## hsb-1 (Heat Shock factor Binding protein), Caenorhabditis elegans

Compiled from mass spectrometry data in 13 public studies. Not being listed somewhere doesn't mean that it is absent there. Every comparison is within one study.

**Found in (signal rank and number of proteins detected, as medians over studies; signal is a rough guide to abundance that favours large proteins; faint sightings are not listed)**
whole body: rank 1800 of 4900 (4 studies, 970 to 2700)
embryo: rank 1200 of 1900 (1 study)
whole organism: rank 1900 of 4800 (4 studies, 1800 to 3600)
young adult: rank 2300 of 5200 (2 studies, 1500 to 3000)
whole animal: rank 1900 of 3300 (2 studies, 1400 to 2400)